## pcrA – ATP-dependent DNA helicase PcrA, Bacillus subtilis

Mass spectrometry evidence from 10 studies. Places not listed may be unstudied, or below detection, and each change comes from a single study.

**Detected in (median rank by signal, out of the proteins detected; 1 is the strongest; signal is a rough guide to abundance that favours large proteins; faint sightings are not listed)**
- pellicle biofilm [rank 560 of 2500 (1 study)]
- cultured cells [rank 500 of 1700 (6 studies, 350 to 1200)]
- spores and germinating cells [rank 820 of 1500 (1 study)]
- spores [rank 870 of 1300 (1 study)]

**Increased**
- cytosolic fraction of Bacillus subtilis 168 carrying pRAG3::isaA grown in LB medium; subtilin-induced IsaA production (2 h) vs non-induced: quantified only in IsaA induced (n=3)

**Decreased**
- Bacillus subtilis PY79 wild-type cells; 3% ethanol (60 min) vs untreated: 1.5x (n=3)
- Bacillus subtilis 168 cells grown in LB; transition phase vs late exponential phase, wild type: 1.7x (n=4)
- Bacillus subtilis 168 cells grown in LB; transition phase vs late exponential phase, ymcA deletion: 1.6x (n=4)
- pellicle biofilm of Bacillus subtilis NCIB 3610; 20 h vs 8 h of biofilm growth: 1.7x (n=3)
- pellicle biofilm of Bacillus subtilis NCIB 3610; 32 h vs 8 h of biofilm growth: 1.6x (n=3)